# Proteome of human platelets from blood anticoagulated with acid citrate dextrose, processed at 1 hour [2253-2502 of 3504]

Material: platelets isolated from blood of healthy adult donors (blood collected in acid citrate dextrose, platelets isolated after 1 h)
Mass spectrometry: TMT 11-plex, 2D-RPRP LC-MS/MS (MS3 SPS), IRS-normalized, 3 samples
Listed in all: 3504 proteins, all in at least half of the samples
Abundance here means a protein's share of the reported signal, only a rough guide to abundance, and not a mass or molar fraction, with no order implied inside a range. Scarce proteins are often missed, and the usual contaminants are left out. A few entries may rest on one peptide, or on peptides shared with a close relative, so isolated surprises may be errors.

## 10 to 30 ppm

| gene name | name |
| --- | --- |
| ACADS | Short-chain specific acyl-CoA dehydrogenase, mitochondrial |
| ACBD3 | Golgi resident protein GCP60 |
| ADO | 2-aminoethanethiol dioxygenase |
| AGFG2 | Arf-GAP domain and FG repeat-containing protein 2 |
| AGPAT1 | 1-acyl-sn-glycerol-3-phosphate acyltransferase alpha |
| AP1G2 | AP-1 complex subunit gamma-like 2 |
| APOA2 | Apolipoprotein A-II |
| APOA4 | Apolipoprotein A-IV |
| ARAF | Serine/threonine-protein kinase A-Raf |
| ARL8B | ADP-ribosylation factor-like protein 8B |
| ARSA | Arylsulfatase A |
| ASAH1 | Acid ceramidase |
| ATP6V0A2 | V-type proton ATPase 116 kDa subunit a 2 |
| ATP6V1D | V-type proton ATPase subunit D |
| AUP1 | Lipid droplet-regulating VLDL assembly factor AUP1 |
| BCR | Breakpoint cluster region protein |
| BET1L | BET1-like protein |
| BLTP2 | Bridge-like lipid transfer protein family member 2 |
| BNIP1 | Vesicle transport protein SEC20 |
| BNIP2 | BCL2/adenovirus E1B 19 kDa protein-interacting protein 2 |
| C1QBP | Complement component 1 Q subcomponent-binding protein, mitochondrial |
| C9 | Complement component C9 |
| CBR4 | 3-oxoacyl-[acyl-carrier-protein] reductase |
| CD40LG | CD40 ligand |
| CDIP1 | Cell death-inducing p53-target protein 1 |
| CIRBP | Cold-inducible RNA-binding protein |
| CLEC2L | C-type lectin domain family 2 member L |
| CMTM7 | CKLF-like MARVEL transmembrane domain-containing protein 7 |
| COMMD1 | COMM domain-containing protein 1 |
| COPS7A | COP9 signalosome complex subunit 7a |
| CRK | Adapter molecule crk |
| CRTAP | Cartilage-associated protein |
| CSDE1 | Cold shock domain-containing protein E1 |
| CSNK2A1 | Casein kinase II subunit alpha |
| CSTB | Cystatin-B |
| CTDSPL | CTD small phosphatase-like protein |
| CUX1 | Homeobox protein cut-like 1 |
| CYLD | Ubiquitin carboxyl-terminal hydrolase CYLD |
| CYP20A1 | Cytochrome P450 20A1 |
| DCAKD | Dephospho-CoA kinase domain-containing protein |
| DNAH8 | Dynein axonemal heavy chain 8 |
| DNAJC11 | DnaJ homolog subfamily C member 11 |
| DNAJC8 | DnaJ homolog subfamily C member 8 |
| DUSP23 | Dual specificity protein phosphatase 23 |
| EDC3 | Enhancer of mRNA-decapping protein 3 |
| EFHD2 | EF-hand domain-containing protein D2 |
| EIF2B4 | Translation initiation factor eIF2B subunit delta |
| EIF3D | Eukaryotic translation initiation factor 3 subunit D |
| EIF3M | Eukaryotic translation initiation factor 3 subunit M |
| ELP2 | Elongator complex protein 2 |
| EMC7 | Endoplasmic reticulum membrane protein complex subunit 7 |
| ENG | Endoglin |
| EPB42 | Protein 4.2 |
| ERI3 | ERI1 exoribonuclease 3 |
| ERLEC1 | Endoplasmic reticulum lectin 1 |
| ERLIN1 | Erlin-1 |
| ETFDH | Electron transfer flavoprotein-ubiquinone oxidoreductase, mitochondrial |
| FAM136A | Protein FAM136A |
| FAM3C | Protein FAM3C |
| FASTKD5 | FAST kinase domain-containing protein 5, mitochondrial |
| FKBP4 | Peptidyl-prolyl cis-trans isomerase FKBP4 |
| FUCA2 | Plasma alpha-L-fucosidase |
| GBA2 | Non-lysosomal glucosylceramidase |
| GCA | Grancalcin |
| GGA3 | ADP-ribosylation factor-binding protein GGA3 |
| GMIP | GEM-interacting protein |
| GNAI1 | Guanine nucleotide-binding protein G(i) subunit alpha-1 |
| GOLGA5 | Golgin subfamily A member 5 |
| GOLPH3L | Golgi phosphoprotein 3-like |
| GSDMD | Gasdermin-D |
| GSTZ1 | Maleylacetoacetate isomerase |
| H1-2 | Histone H1.2 |
| HEATR5A | HEAT repeat-containing protein 5A |
| HECTD4 | Probable E3 ubiquitin-protein ligase HECTD4 |
| HEXA | Beta-hexosaminidase subunit alpha |
| HGD | Homogentisate 1,2-dioxygenase |
| HNRNPDL | Heterogeneous nuclear ribonucleoprotein D-like |
| HPS4 | BLOC-3 complex member HPS4 |
| IDI1 | Isopentenyl-diphosphate Delta-isomerase 1 |
| IGKV3-20 | Immunoglobulin kappa variable 3-20 |
| IPO11 | Importin-11 |
| IRGQ | Immunity-related GTPase family Q protein |
| ITIH3 | Inter-alpha-trypsin inhibitor heavy chain H3 |
| JPT2 | Jupiter microtubule associated homolog 2 |
| KANK2 | KN motif and ankyrin repeat domain-containing protein 2 |
| KIF4A | Chromosome-associated kinesin KIF4A |
| KPNA1 | Importin subunit alpha-5 |
| KPNA4 | Importin subunit alpha-3 |
| LAMTOR2 | Ragulator complex protein LAMTOR2 |
| LANCL2 | LanC-like protein 2 |
| LCLAT1 | Lysocardiolipin acyltransferase 1 |
| LIPA | Lysosomal acid lipase/cholesteryl ester hydrolase |
| LMNA | Prelamin-A/C |
| LNPEP | Leucyl-cystinyl aminopeptidase |
| LSM7 | U6 snRNA-associated Sm-like protein LSm7 |
| MCTP1 | Multiple C2 and transmembrane domain-containing protein 1 |
| MEAK7 | MTOR-associated protein MEAK7 |
| MIF | Macrophage migration inhibitory factor |
| MIX23 | Protein MIX23 |
| MLKL | Mixed lineage kinase domain-like protein |
| MMP1 | Interstitial collagenase |
| MPDU1 | Mannose-P-dolichol utilization defect 1 protein |
| MTCH1 | Mitochondrial carrier homolog 1 |
| MTMR14 | Phosphatidylinositol-3,5-bisphosphate 3-phosphatase MTMR14 |
| MTMR8 | Phosphatidylinositol-3,5-bisphosphate 3-phosphatase MTMR8 |
| NCSTN | Nicastrin |
| NIF3L1 | NIF3-like protein 1 |
| NUDCD2 | NudC domain-containing protein 2 |
| OSBPL2 | Oxysterol-binding protein-related protein 2 |
| OTULIN | Ubiquitin thioesterase otulin |
| PAWR | PRKC apoptosis WT1 regulator protein |
| PCNP | PEST proteolytic signal-containing nuclear protein |
| PDCD5 | Programmed cell death protein 5 |
| PDCD6 | Programmed cell death protein 6 |
| PDXDC1 | Pyridoxal-dependent decarboxylase domain-containing protein 1 |
| PELO | Protein pelota homolog |
| PEX11B | Peroxisomal membrane protein 11B |
| PFDN1 | Prefoldin subunit 1 |
| PFDN6 | Prefoldin subunit 6 |
| PHPT1 | 14 kDa phosphohistidine phosphatase |
| PIK3R4 | Phosphoinositide 3-kinase regulatory subunit 4 |
| PMM2 | Phosphomannomutase 2 |
| PON1 | Serum paraoxonase/arylesterase 1 |
| PPIL3 | Peptidyl-prolyl cis-trans isomerase-like 3 |
| PPM1L | Protein phosphatase 1L |
| PPP1R21 | Protein phosphatase 1 regulatory subunit 21 |
| PPP2CB | Serine/threonine-protein phosphatase 2A catalytic subunit beta isoform |
| PSMF1 | Proteasome inhibitor PI31 subunit |
| PTGES2 | Prostaglandin E synthase 2 |
| PTGR3 | Prostaglandin reductase 3 |
| PTRHD1 | Putative peptidyl-tRNA hydrolase PTRHD1 |
| RNASET2 | Ribonuclease T2 |
| RNF170 | E3 ubiquitin-protein ligase RNF170 |
| RO60 | RNA-binding protein RO60 |
| RPLP0 | Large ribosomal subunit protein uL10 |
| RPLP2 | Large ribosomal subunit protein P2 |
| RPS19 | Small ribosomal subunit protein eS19 |
| RRAGC | Ras-related GTP-binding protein C |
| SCAMP4 | Secretory carrier-associated membrane protein 4 |
| SDC4 | Syndecan-4 |
| SEC24B | Protein transport protein Sec24B |
| SELENOP | Selenoprotein P |
| SERPINF2 | Alpha-2-antiplasmin |
| SFT2D2 | Vesicle transport protein SFT2B |
| SGTB | Small glutamine-rich tetratricopeptide repeat-containing protein beta |
| SLC27A3 | Long-chain fatty acid transport protein 3 |
| SLC66A2 | Solute carrier family 66 member 2 |
| SNX29 | Sorting nexin-29 |
| SPP2 | Secreted phosphoprotein 24 |
| SPRYD4 | SPRY domain-containing protein 4 |
| SSR1 | Translocon-associated protein subunit alpha |
| ST3GAL6 | Type 2 lactosamine alpha-2,3-sialyltransferase |
| STEAP3 | Metalloreductase STEAP3 |
| STRIP2 | Striatin-interacting protein 2 |
| STX17 | Syntaxin-17 |
| STX18 | Syntaxin-18 |
| SZRD1 | SUZ RNA-binding domain-containing |
| TACC3 | Transforming acidic coiled-coil-containing protein 3 |
| TMEM102 | Transmembrane protein 102 |
| TMEM33 | Transmembrane protein 33 |
| TRAPPC12 | Trafficking protein particle complex subunit 12 |
| TRIM40 | E3 ubiquitin ligase TRIM40 |
| TSNAX | Translin-associated protein X |
| TSPAN32 | Tetraspanin-32 |
| TTC38 | Tetratricopeptide repeat protein 38 |
| TTC39B | Tetratricopeptide repeat protein 39B |
| UBE4A | Ubiquitin conjugation factor E4 A |
| UBL4A | Ubiquitin-like protein 4A |
| UBN1 | Ubinuclein-1 |
| UCHL3 | Ubiquitin carboxyl-terminal hydrolase isozyme L3 |
| VPS37A | Vacuolar protein sorting-associated protein 37A |
| VTI1B | Vesicle transport through interaction with t-SNAREs homolog 1B |
| WASHC2C | WASH complex subunit 2C |
| WDR91 | WD repeat-containing protein 91 |
| XPO4 | Exportin-4 |
| XPOT | Exportin-T |

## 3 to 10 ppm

| gene | description |
| --- | --- |
| ABHD17B | Alpha/beta hydrolase domain-containing protein 17B |
| ADISSP | Adipose-secreted signaling protein |
| AGT | Angiotensinogen |
| AP1S2 | AP-1 complex subunit sigma-2 |
| ARFIP1 | Arfaptin-1 |
| ATAD3B | ATPase family AAA domain-containing protein 3B |
| ATP5MK | ATP synthase F(0) complex subunit k, mitochondrial |
| BCL2L1 | Bcl-2-like protein 1 |
| BTN3A1 | Butyrophilin subfamily 3 member A1 |
| CARS2 | Probable cysteine--tRNA ligase, mitochondrial |
| CC2D1A | Coiled-coil and C2 domain-containing protein 1A |
| CD82 | CD82 antigen |
| CDK2 | Cyclin-dependent kinase 2 |
| COASY | Bifunctional coenzyme A synthase |
| COG2 | Conserved oligomeric Golgi complex subunit 2 |
| COX7A2L | Cytochrome c oxidase subunit 7A2-like, mitochondrial |
| DTHD1 | Death domain-containing protein 1 |
| EIF3F | Eukaryotic translation initiation factor 3 subunit F |
| EPN1 | Epsin-1 |
| ERMP1 | Endoplasmic reticulum metallopeptidase 1 |
| EXOC6B | Exocyst complex component 6B |
| F8A1 | 40-kDa huntingtin-associated protein |
| FOCAD | Focadhesin |
| GNAI3 | Guanine nucleotide-binding protein G(i) subunit alpha-3 |
| GTPBP1 | GTP-binding protein 1 |
| HEATR5B | HEAT repeat-containing protein 5B |
| HLA-H | Putative HLA class I histocompatibility antigen, alpha chain H |
| LARP1 | La-related protein 1 |
| LSM6 | U6 snRNA-associated Sm-like protein LSm6 |
| MCEMP1 | Mast cell-expressed membrane protein 1 |
| MINDY3 | Ubiquitin carboxyl-terminal hydrolase MINDY-3 |
| MOB2 | MOB kinase activator 2 |
| MT-ND5 | NADH-ubiquinone oxidoreductase chain 5 |
| MTMR10 | Myotubularin-related protein 10 |
| MYL6B | Myosin light chain 6B |
| NAA10 | N-alpha-acetyltransferase 10 |
| NADK2 | NAD kinase 2, mitochondrial |
| NAT1 | Arylamine N-acetyltransferase 1 |
| NDUFB10 | NADH dehydrogenase [ubiquinone] 1 beta subcomplex subunit 10 |
| NDUFB9 | NADH dehydrogenase [ubiquinone] 1 beta subcomplex subunit 9 |
| NEDD8 | Ubiquitin-like protein NEDD8 |
| NMD3 | 60S ribosomal export protein NMD3 |
| PAIP1 | Polyadenylate-binding protein-interacting protein 1 |
| PAPSS1 | Bifunctional 3'-phosphoadenosine 5'-phosphosulfate synthase 1 |
| PAPSS2 | Bifunctional 3'-phosphoadenosine 5'-phosphosulfate synthase 2 |
| PCYT2 | Ethanolamine-phosphate cytidylyltransferase |
| PEA15 | Astrocytic phosphoprotein PEA-15 |
| PIP5K1C | Phosphatidylinositol 4-phosphate 5-kinase type-1 gamma |
| PKP2 | Plakophilin-2 |
| PLA2G4C | Cytosolic phospholipase A2 gamma |
| POGLUT1 | Protein O-glucosyltransferase 1 |
| PPIL1 | Peptidyl-prolyl cis-trans isomerase-like 1 |
| PPP2R5E | Serine/threonine-protein phosphatase 2A 56 kDa regulatory subunit epsilon isoform |
| PTMS | Parathymosin |
| PTP4A3 | Protein tyrosine phosphatase type IVA 3 |
| RILP | Rab-interacting lysosomal protein |
| RRAGA | Ras-related GTP-binding protein A |
| SLC3A2 | Amino acid transporter heavy chain SLC3A2 |
| SNX4 | Sorting nexin-4 |
| SOS1 | Son of sevenless homolog 1 |
| STING1 | Stimulator of interferon genes protein |
| SULT1A1 | Sulfotransferase 1A1 |
| TBC1D20 | TBC1 domain family member 20 |
| TBL1XR1 | F-box-like/WD repeat-containing protein TBL1XR1 |
| TMF1 | TATA element modulatory factor |
| TRAPPC13 | Trafficking protein particle complex subunit 13 |
| TRIP6 | Thyroid receptor-interacting protein 6 |
| TTN | Titin |
| UBE2Z | Ubiquitin-conjugating enzyme E2 Z |
| UBE4B | Ubiquitin conjugation factor E4 B |
| UBQLN1 | Ubiquilin-1 |
| XIRP2 | Xin actin-binding repeat-containing protein 2 |
| XRN1 | 5'-3' exoribonuclease 1 |
| ZFPL1 | Zinc finger protein-like 1 |